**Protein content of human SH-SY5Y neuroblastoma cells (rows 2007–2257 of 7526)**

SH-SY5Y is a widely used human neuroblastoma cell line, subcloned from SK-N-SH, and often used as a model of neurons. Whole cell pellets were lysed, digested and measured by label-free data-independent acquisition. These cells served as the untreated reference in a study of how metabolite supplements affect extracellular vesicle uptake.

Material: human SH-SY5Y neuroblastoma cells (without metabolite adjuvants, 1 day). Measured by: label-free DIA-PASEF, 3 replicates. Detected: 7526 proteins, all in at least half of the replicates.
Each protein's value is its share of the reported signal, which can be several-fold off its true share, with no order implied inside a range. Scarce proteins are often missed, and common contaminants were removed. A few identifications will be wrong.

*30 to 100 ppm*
  ABCB7 Iron-sulfur clusters transporter ABCB7, mitochondrial [O75027]
  ABHD12 Lysophosphatidylserine lipase ABHD12 [Q8N2K0]
  ABHD14B Putative protein-lysine deacylase ABHD14B [Q96IU4]
  ACAD9 Complex I assembly factor ACAD9, mitochondrial [Q9H845]
  ACYP1 Acylphosphatase-1 [P07311]
  ADD2 Beta-adducin [P35612]
  AHCTF1 Protein ELYS [Q8WYP5]
  AKAP12 A-kinase anchor protein 12 [Q02952]
  ANGEL2 Protein angel homolog 2 [Q5VTE6]
  AP1M2 AP-1 complex subunit mu-2 [Q9Y6Q5]
  AP1S1 AP-1 complex subunit sigma-1A [P61966]
  AP3D1 AP-3 complex subunit delta-1 [O14617]
  AP3M2 AP-3 complex subunit mu-2 [P53677]
  ARID1A AT-rich interactive domain-containing protein 1A [O14497]
  ARSA Arylsulfatase A [P15289]
  ASH2L Set1/Ash2 histone methyltransferase complex subunit ASH2 [Q9UBL3]
  ATL2 Atlastin-2 [Q8NHH9]
  ATP2B1 Plasma membrane calcium-transporting ATPase 1 [P20020]
  ATRX Transcriptional regulator ATRX [P46100]
  BCL7C B-cell CLL/lymphoma 7 protein family member C [Q8WUZ0]
  BCL9L B-cell CLL/lymphoma 9-like protein [Q86UU0]
  BOP1 Ribosome biogenesis protein BOP1 [Q14137]
  BPHL Serine hydrolase BPHL [Q86WA6]
  C11orf54 Ester hydrolase C11orf54 [Q9H0W9]
  C11orf98 Uncharacterized protein C11orf98 [E9PRG8]
  CCAR1 Cell division cycle and apoptosis regulator protein 1 [Q8IX12]
  CCDC51 Mitochondrial potassium channel [Q96ER9]
  CDC73 Parafibromin [Q6P1J9]
  CDIPT CDP-diacylglycerol--inositol 3-phosphatidyltransferase [O14735]
  CFL2 Cofilin-2 [Q9Y281]
  CHGA Chromogranin-A [P10645]
  CHID1 Chitinase domain-containing protein 1 [Q9BWS9]
  CHMP2A Charged multivesicular body protein 2a [O43633]
  CHMP4B Charged multivesicular body protein 4b [Q9H444]
  CHMP5 Charged multivesicular body protein 5 [Q9NZZ3]
  CLPP ATP-dependent Clp protease proteolytic subunit, mitochondrial [Q16740]
  CLPTM1L Lipid scramblase CLPTM1L [Q96KA5]
  CNOT1 CCR4-NOT transcription complex subunit 1 [A5YKK6]
  COA3 Cytochrome c oxidase assembly factor 3 homolog, mitochondrial [Q9Y2R0]
  COPE Coatomer subunit epsilon [O14579]
  COPS8 COP9 signalosome complex subunit 8 [Q99627]
  CORO1A Coronin-1A [P31146]
  CPOX Oxygen-dependent coproporphyrinogen-III oxidase, mitochondrial [P36551]
  CPSF1 Cleavage and polyadenylation specificity factor subunit 1 [Q10570]
  CRTAP Cartilage-associated protein [O75718]
  CSK Tyrosine-protein kinase CSK [P41240]
  CSNK2B Casein kinase II subunit beta [P67870]
  CUL3 Cullin-3 [Q13618]
  CWC15 Spliceosome-associated protein CWC15 homolog [Q9P013]
  CYB5R1 NADH-cytochrome b5 reductase 1 [Q9UHQ9]
  DBT Lipoamide acyltransferase component of branched-chain alpha-keto acid dehydrogenase complex, mitochondrial [P11182]
  DCLK1 Serine/threonine-protein kinase DCLK1 [O15075]
  DCTN4 Dynactin subunit 4 [Q9UJW0]
  DDX56 Probable ATP-dependent RNA helicase DDX56 [Q9NY93]
  DHX36 ATP-dependent DNA/RNA helicase DHX36 [Q9H2U1]
  DNAJC2 DnaJ homolog subfamily C member 2 [Q99543]
  DNAJC7 DnaJ homolog subfamily C member 7 [Q99615]
  DNAJC9 DnaJ homolog subfamily C member 9 [Q8WXX5]
  DOCK5 Dedicator of cytokinesis protein 5 [Q9H7D0]
  DOCK7 Dedicator of cytokinesis protein 7 [Q96N67]
  DPM3 Dolichol-phosphate mannosyltransferase subunit 3 [Q9P2X0]
  DRG1 Developmentally-regulated GTP-binding protein 1 [Q9Y295]
  ECI2 Enoyl-CoA delta isomerase 2 [O75521]
  EHD1 EH domain-containing protein 1 [Q9H4M9]
  EIF2B3 Translation initiation factor eIF2B subunit gamma [Q9NR50]
  EIF3J Eukaryotic translation initiation factor 3 subunit J [O75822]
  EIF4A2 Eukaryotic initiation factor 4A-II [Q14240]
  EMC4 ER membrane protein complex subunit 4 [Q5J8M3]
  EMC7 Endoplasmic reticulum membrane protein complex subunit 7 [Q9NPA0]
  EPHX1 Epoxide hydrolase 1 [P07099]
  EXOSC5 Exosome complex component RRP46 [Q9NQT4]
  FADS2 Acyl-CoA 6-desaturase [O95864]
  FAF1 FAS-associated factor 1 [Q9UNN5]
  FAM50A Protein FAM50A [Q14320]
  FBXL18 F-box/LRR-repeat protein 18 [Q96ME1]
  FTO Alpha-ketoglutarate-dependent dioxygenase FTO [Q9C0B1]
  GAP43 Neuromodulin [P17677]
  GATA3 Trans-acting T-cell-specific transcription factor GATA-3 [P23771]
  GATAD2B Transcriptional repressor p66-beta [Q8WXI9]
  GFUS GDP-L-fucose synthase [Q13630]
  GHITM Growth hormone-inducible transmembrane protein [Q9H3K2]
  GMPR GMP reductase 1 [P36959]
  GNL1 Guanine nucleotide-binding protein-like 1 [P36915]
  GORASP2 Golgi reassembly-stacking protein 2 [Q9H8Y8]
  GPAA1 GPI-anchor transamidase component GPAA1 [O43292]
  GRWD1 Glutamate-rich WD repeat-containing protein 1 [Q9BQ67]
  GSK3B Glycogen synthase kinase-3 beta [P49841]
  GTF3C4 General transcription factor 3C polypeptide 4 [Q9UKN8]
  HAGH Hydroxyacylglutathione hydrolase, mitochondrial [Q16775]
  HAT1 Histone acetyltransferase type B catalytic subunit [O14929]
  HDGFL3 Hepatoma-derived growth factor-related protein 3 [Q9Y3E1]
  HMGCL Hydroxymethylglutaryl-CoA lyase, mitochondrial [P35914]
  HMOX2 Heme oxygenase 2 [P30519]
  HRAS GTPase HRas [P01112]
  IDE Insulin-degrading enzyme [P14735]
  IMP4 U3 small nucleolar ribonucleoprotein protein IMP4 [Q96G21]
  IST1 IST1 homolog [P53990]
  JAGN1 Protein jagunal homolog 1 [Q8N5M9]
  KIF7 Kinesin-like protein KIF7 [Q2M1P5]
  KPNA4 Importin subunit alpha-3 [O00629]
  KPNA6 Importin subunit alpha-7 [O60684]
  KRR1 KRR1 small subunit processome component homolog [Q13601]
  LAMTOR3 Ragulator complex protein LAMTOR3 [Q9UHA4]
  LIG3 DNA ligase 3 [P49916]
  LIMCH1 LIM and calponin homology domains-containing protein 1 [Q9UPQ0]
  LIN7A Protein lin-7 homolog A [O14910]
  LIN7C Protein lin-7 homolog C [Q9NUP9]
  LMF2 Lipase maturation factor 2 [Q9BU23]
  LNPK Endoplasmic reticulum junction formation protein lunapark [Q9C0E8]
  LRP1 Prolow-density lipoprotein receptor-related protein 1 [Q07954]
  LRPAP1 Alpha-2-macroglobulin receptor-associated protein [P30533]
  LSM12 Protein LSM12 [Q3MHD2]
  MAD1L1 Mitotic spindle assembly checkpoint protein MAD1 [Q9Y6D9]
  MAGT1 Dolichyl-diphosphooligosaccharide--protein glycosyltransferase subunit MAGT1 [Q9H0U3]
  MAP9 Microtubule-associated protein 9 [Q49MG5]
  MCRIP1 Mapk-regulated corepressor-interacting protein 1 [C9JLW8]
  MMAB Corrinoid adenosyltransferase MMAB [Q96EY8]
  MOB1A MOB kinase activator 1A [Q9H8S9]
  MRC2 C-type mannose receptor 2 [Q9UBG0]
  MRPL1 Large ribosomal subunit protein uL1m [Q9BYD6]
  MRPL18 Large ribosomal subunit protein uL18m [Q9H0U6]
  MRPL23 Large ribosomal subunit protein uL23m [Q16540]
  MRPL48 Large ribosomal subunit protein mL48 [Q96GC5]
  MRPS11 Small ribosomal subunit protein uS11m [P82912]
  MSRB2 Methionine-R-sulfoxide reductase B2, mitochondrial [Q9Y3D2]
  MT-ND1 NADH-ubiquinone oxidoreductase chain 1 [P03886]
  NCAPG Condensin complex subunit 3 [Q9BPX3]
  NDUFA12 NADH dehydrogenase [ubiquinone] 1 alpha subcomplex subunit 12 [Q9UI09]
  NDUFAF4 NADH dehydrogenase [ubiquinone] 1 alpha subcomplex assembly factor 4 [Q9P032]
  NDUFB11 NADH dehydrogenase [ubiquinone] 1 beta subcomplex subunit 11, mitochondrial [Q9NX14]
  NDUFB8 NADH dehydrogenase [ubiquinone] 1 beta subcomplex subunit 8, mitochondrial [O95169]
  NHERF1 Na(+)/H(+) exchange regulatory cofactor NHE-RF1 [O14745]
  NME3 Nucleoside diphosphate kinase 3 [Q13232]
  NOL10 Nucleolar protein 10 [Q9BSC4]
  NOL4L Nucleolar protein 4-like [Q96MY1]
  NOL7 U3 small nucleolar RNA-associated protein NOL7 [Q9UMY1]
  NOMO1 BOS complex subunit NOMO1 [Q15155]
  NOMO2 BOS complex subunit NOMO2 [Q5JPE7]
  NOP14 Nucleolar protein 14 [P78316]
  NOP16 Nucleolar protein 16 [Q9Y3C1]
  NT5C 5'(3')-deoxyribonucleotidase, cytosolic type [Q8TCD5]
  NTPCR Cancer-related nucleoside-triphosphatase [Q9BSD7]
  NUCB2 Nucleobindin-2 [P80303]
  NUDCD2 NudC domain-containing protein 2 [Q8WVJ2]
  NUP188 Nucleoporin NUP188 [Q5SRE5]
  NUP43 Nucleoporin Nup43 [Q8NFH3]
  NUP50 Nuclear pore complex protein Nup50 [Q9UKX7]
  NUP88 Nuclear pore complex protein Nup88 [Q99567]
  NXT2 NTF2-related export protein 2 [Q9NPJ8]
  OGA Protein O-GlcNAcase [O60502]
  P3H1 Prolyl 3-hydroxylase 1 [Q32P28]
  PALLD Palladin [Q8WX93]
  PALM Paralemmin-1 [O75781]
  PAM16 Mitochondrial import inner membrane translocase subunit TIM16 [Q9Y3D7]
  PBRM1 Protein polybromo-1 [Q86U86]
  PC Pyruvate carboxylase, mitochondrial [P11498]
  PDE12 2',5'-phosphodiesterase 12 [Q6L8Q7]
  PDS5B Sister chromatid cohesion protein PDS5 homolog B [Q9NTI5]
  PEX11B Peroxisomal membrane protein 11B [O96011]
  PHIP PH-interacting protein [Q8WWQ0]
  PICALM Phosphatidylinositol-binding clathrin assembly protein [Q13492]
  PIGS GPI-anchor transamidase component PIGS [Q96S52]
  PIR Pirin [O00625]
  PLCG1 1-phosphatidylinositol 4,5-bisphosphate phosphodiesterase gamma-1 [P19174]
  PLPP6 Polyisoprenoid diphosphate/phosphate phosphohydrolase PLPP6 [Q8IY26]
  POLD1 DNA polymerase delta catalytic subunit [P28340]
  POLDIP3 Polymerase delta-interacting protein 3 [Q9BY77]
  POLE3 DNA polymerase epsilon subunit 3 [Q9NRF9]
  POLR2A DNA-directed RNA polymerase II subunit RPB1 [P24928]
  POLR2G DNA-directed RNA polymerase II subunit RPB7 [P62487]
  PPOX Protoporphyrinogen oxidase [P50336]
  PPP1R12A Protein phosphatase 1 regulatory subunit 12A [O14974]
  PPP2R5D Serine/threonine-protein phosphatase 2A 56 kDa regulatory subunit delta isoform [Q14738]
  PPP2R5E Serine/threonine-protein phosphatase 2A 56 kDa regulatory subunit epsilon isoform [Q16537]
  PPP6C Serine/threonine-protein phosphatase 6 catalytic subunit [O00743]
  PRKAA1 5'-AMP-activated protein kinase catalytic subunit alpha-1 [Q13131]
  PRUNE1 Exopolyphosphatase PRUNE1 [Q86TP1]
  PSMD5 26S proteasome non-ATPase regulatory subunit 5 [Q16401]
  QNG1 Queuosine 5'-phosphate N-glycosylase/hydrolase [Q5T6V5]
  QPRT Nicotinate-nucleotide pyrophosphorylase [carboxylating] [Q15274]
  RAB21 Ras-related protein Rab-21 [Q9UL25]
  RAB38 Ras-related protein Rab-38 [P57729]
  RAB4B Ras-related protein Rab-4B [P61018]
  RAP1GDS1 Rap1 GTPase-GDP dissociation stimulator 1 [P52306]
  RAP2B Ras-related protein Rap-2b [P61225]
  RBM12B RNA-binding protein 12B [Q8IXT5]
  RBM17 Splicing factor 45 [Q96I25]
  RBM25 RNA-binding protein 25 [P49756]
  RBM42 RNA-binding protein 42 [Q9BTD8]
  RBMXL1 RNA binding motif protein, X-linked-like-1 [Q96E39]
  RDH14 Retinol dehydrogenase 14 [Q9HBH5]
  RDX Radixin [P35241]
  RHOT1 Mitochondrial Rho GTPase 1 [Q8IXI2]
  RMDN1 Regulator of microtubule dynamics protein 1 [Q96DB5]
  RMND1 Required for meiotic nuclear division protein 1 homolog [Q9NWS8]
  RNASEH2A Ribonuclease H2 subunit A [O75792]
  RPP30 Ribonuclease P protein subunit p30 [P78346]
  RPUSD2 Pseudouridylate synthase RPUSD2 [Q8IZ73]
  RRAGD Ras-related GTP-binding protein D [Q9NQL2]
  RRBP1 Ribosome-binding protein 1 [Q9P2E9]
  RRM2 Ribonucleoside-diphosphate reductase subunit M2 [P31350]
  RRP15 RRP15-like protein [Q9Y3B9]
  RTF1 RNA polymerase-associated protein RTF1 homolog [Q92541]
  SCRIB Protein scribble homolog [Q14160]
  SEC23A Protein transport protein Sec23A [Q15436]
  SEH1L Nucleoporin SEH1 [Q96EE3]
  SH3GLB2 Endophilin-B2 [Q9NR46]
  SHROOM3 Protein Shroom3 [Q8TF72]
  SMARCB1 SWI/SNF-related matrix-associated actin-dependent regulator of chromatin subfamily B member 1 [Q12824]
  SMN1 Survival motor neuron protein [Q16637]
  SNAP25 Synaptosomal-associated protein 25 [P60880]
  SNX27 Sorting nexin-27 [Q96L92]
  SPOUT1 28S rRNA (uridine-N(3))-methyltransferase [Q5T280]
  SRC Proto-oncogene tyrosine-protein kinase Src [P12931]
  SS18 Protein SSXT [Q15532]
  STAG2 Cohesin subunit SA-2 [Q8N3U4]
  SUCLG2 Succinate--CoA ligase [GDP-forming] subunit beta, mitochondrial [Q96I99]
  SUN1 SUN domain-containing protein 1 [O94901]
  TBL2 Transducin beta-like protein 2 [Q9Y4P3]
  TEX10 Testis-expressed protein 10 [Q9NXF1]
  TFB2M Dimethyladenosine transferase 2, mitochondrial [Q9H5Q4]
  THEM6 Protein THEM6 [Q8WUY1]
  THOC2 THO complex subunit 2 [Q8NI27]
  THOC6 THO complex subunit 6 [Q86W42]
  TMOD3 Tropomodulin-3 [Q9NYL9]
  TNIK TRAF2 and NCK-interacting protein kinase [Q9UKE5]
  TNPO2 Transportin-2 [O14787]
  TRNT1 CCA tRNA nucleotidyltransferase 1, mitochondrial [Q96Q11]
  TSNAX Translin-associated protein X [Q99598]
  TSPYL5 Testis-specific Y-encoded-like protein 5 [Q86VY4]
  UAP1L1 UDP-N-acetylhexosamine pyrophosphorylase-like protein 1 [Q3KQV9]
  UBE2O (E3-independent) E2 ubiquitin-conjugating enzyme [Q9C0C9]
  UBE2Q1 Ubiquitin-conjugating enzyme E2 Q1 [Q7Z7E8]
  UHRF1 E3 ubiquitin-protein ligase UHRF1 [Q96T88]
  UNC119 Protein unc-119 homolog A [Q13432]
  UNC45A Protein unc-45 homolog A [Q9H3U1]
  USP1 Ubiquitin carboxyl-terminal hydrolase 1 [O94782]
  USP9X Ubiquitin carboxyl-terminal hydrolase 9X [Q93008]
  USP9Y Ubiquitin carboxyl-terminal hydrolase 9Y [O00507]
  UTP14A U3 small nucleolar RNA-associated protein 14 homolog A [Q9BVJ6]
  UTP3 Something about silencing protein 10 [Q9NQZ2]
  VKORC1L1 Vitamin K epoxide reductase complex subunit 1-like protein 1 [Q8N0U8]
  VPS4B Vacuolar protein sorting-associated protein 4B [O75351]
  WDR48 WD repeat-containing protein 48 [Q8TAF3]
  XAB2 Pre-mRNA-splicing factor SYF1 [Q9HCS7]
  XPNPEP1 Xaa-Pro aminopeptidase 1 [Q9NQW7]
  ZC3H14 Zinc finger CCCH domain-containing protein 14 [Q6PJT7]
  ZC3H18 Zinc finger CCCH domain-containing protein 18 [Q86VM9]
  ZC3HAV1 Zinc finger CCCH-type antiviral protein 1 [Q7Z2W4]
  ZNF318 Zinc finger protein 318 [Q5VUA4]
  ZNF428 Zinc finger protein 428 [Q96B54]